**Transmembrane protein (PA0663), Pseudomonas aeruginosa [Q9I5Q8]**

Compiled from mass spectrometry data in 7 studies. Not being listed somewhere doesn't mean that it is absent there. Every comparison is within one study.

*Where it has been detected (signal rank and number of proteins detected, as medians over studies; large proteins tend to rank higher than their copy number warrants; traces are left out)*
cultured cells (Pseudomonas aeruginosa with Pseudomonas phage phiKZ) [rank 1400 of 3300 (1 study)]
cultured cells [rank 1800 of 3800 (5 studies, 1200 to 2700)]
cultured cells (Pseudomonas aeruginosa with Pseudomonas phage WCHPA-P1) [rank 2100 of 3400 (1 study)]

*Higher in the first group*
Pseudomonas aeruginosa clinical isolate LESB58 grown in cation-adjusted Mueller-Hinton broth; carbenicillin (4 h) vs untreated 4 h control: 2.4x (n=4)

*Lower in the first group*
Pseudomonas aeruginosa clinical isolate LESB58 grown in cation-adjusted Mueller-Hinton broth; piperacillin (4 h) vs untreated 4 h control: 4.1x (n=4)